## Rattus norvegicus Trim56 (RING-type E3 ubiquitin transferase)

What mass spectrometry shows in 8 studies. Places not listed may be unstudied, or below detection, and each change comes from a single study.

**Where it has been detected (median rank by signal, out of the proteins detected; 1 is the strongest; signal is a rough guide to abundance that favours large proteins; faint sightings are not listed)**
* blood — rank 340 of 1400 (1 study)
* bone marrow mesenchymal stromal cells — rank 1300 of 7300 (1 study)
* lung — rank 2700 of 7600 (2 studies, 2300 to 3200)
* neurointermediate lobe of pituitary — rank 2700 of 7000 (1 study)
* atrial cardiomyocytes — rank 2300 of 4400 (1 study)
* NR8383 cells — rank 3200 of 6000 (1 study)
* INS-1E cells — rank 4200 of 10000 (1 study)

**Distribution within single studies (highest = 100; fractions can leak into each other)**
* fractions of INS-1E cells: membranes 100, nucleus 98, whole 65, cytoplasm 42

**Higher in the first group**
* iE-DAP with CDX vs iE-DAP alone [rat alveolar macrophage NR8383 cells]: 1.8× (n=4)

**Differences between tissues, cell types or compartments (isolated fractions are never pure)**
* cytoplasm vs total lysate [Rattus norvegicus INS-1E cells]: 2× lower (n=3)